# Oryza sativa LOC_Os03g21990 (Os03g0339100 protein)

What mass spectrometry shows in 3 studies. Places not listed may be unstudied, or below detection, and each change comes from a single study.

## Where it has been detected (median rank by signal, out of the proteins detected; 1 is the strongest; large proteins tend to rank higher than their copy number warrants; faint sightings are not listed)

leaf (Oryza sativa with Magnaporthe oryzae)	#600 of 2300 (1 study)
leaf	#1600 of 4500 (2 studies, 710 to 2500)
shoot	#2700 of 4300 (1 study)
shoot (Oryza sativa with Rhizoctonia solani)	#2800 of 4300 (1 study)